ZNF595 (Zinc finger protein 595), Homo sapiens [Q8IYB9]

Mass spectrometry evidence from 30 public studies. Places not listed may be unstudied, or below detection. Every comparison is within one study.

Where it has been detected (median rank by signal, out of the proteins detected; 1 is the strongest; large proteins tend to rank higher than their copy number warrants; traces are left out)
- OPM-2 cells	no. 1300 of 8100 (1 study)
- MAST109 cells	no. 3000 of 8700 (1 study)
- K562 cells	no. 3000 of 7000 (7 studies, 1100 to 5600)
- MCF10A cells	no. 3300 of 6800 (2 studies, 3100 to 3500)
- Mast97 cells	no. 3800 of 8700 (1 study)
- cancer cell lines	no. 3900 of 7300 (1 study)
- KCNR cells	no. 4300 of 8700 (1 study)
- SH-SY5Y cells	no. 4400 of 7900 (2 studies, 4300 to 4600)
- HAP1 cells	no. 4500 of 7300 (2 studies, 4400 to 4600)
- LNCaP cells	no. 5100 of 8800 (1 study)
- HT-1080 cells	no. 5600 of 8900 (1 study)
- prostate cancer cells	no. 6000 of 9600 (1 study)
- LP-1 cells	no. 5600 of 8100 (1 study)
- PANC-1 cells	no. 5900 of 8600 (1 study)
- iPSC-derived cardiomyocytes	no. 7300 of 11000 (1 study)

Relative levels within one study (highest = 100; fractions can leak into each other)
- MOLT-16 cells 100, MOLT-17 cells 71, MHH-CALL-4 cells 66, P12-ICHIKAWA cells 60, down to Kasumi-2 cells 7

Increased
- human 22Rv1 prostate cancer cells vs human RWPE-1 benign prostate epithelial cells; 22Rv1 prostate cancer cells vs benign RWPE-1 cells, both in MEM: quantified only in 22Rv1 (n=3)
- primary B cells isolated from human peripheral blood and cultured; EBV infection (4 days) vs uninfected: 1.7x (n=3)
- human HL-60 acute myeloid leukemia cells; venetoclax-azacitidine resistant subline vs parental: quantified only in resistant (n=4)
- human LNCaP prostate cancer cells vs human RWPE-1 benign prostate epithelial cells; LNCaP prostate cancer cells vs benign RWPE-1 cells, both in MEM: quantified only in LNCaP (n=3)
- human MCF7 breast cancer cells; long-term estrogen-deprived (LTED) vs parental, both serum-starved and unstimulated: 2.6x (n=3)

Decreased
- human HCC827 lung adenocarcinoma cells; gefitinib-resistant HCC827/GR vs parental HCC827: quantified only in HCC827 parental (n=3)
- human HEK293T cells; MG132 vs DMSO in complete medium: 2x (n=4)
- human HEK293T cells; MG132 vs DMSO in cysteine-free medium: 1.9x (n=4)
- human HT-1080 fibrosarcoma cells; elesclomol with CuCl2 vs vehicle (DMSO): 1.7x (n=3)
- human iPSC-derived cells carrying doxycycline-inducible NGN2, cultured feeder-free; day 7 of neuronal induction vs undifferentiated iPSCs: quantified only in iPSC (n=3)
- human iPSC-derived cells carrying doxycycline-inducible NGN2, cultured feeder-free; day 14 of neuronal induction vs undifferentiated iPSCs: quantified only in iPSC (n=3)
- human induced pluripotent stem cells differentiated into keratinocytes in culture; day 17 of differentiation vs day 0: 2x (n=5)
- human KOLF2.1J iPSCs differentiated into neurons in culture; day 3 of neuronal differentiation vs undifferentiated iPSCs: 2.8x (n=5)
- human K562 cells; 10-fold excess cysteine vs complete medium (24 h): 1.5x (n=4)
- human SW1222 colorectal cancer cells; hypoxia vs normoxia, both at pH 6.4: 1.9x (n=3)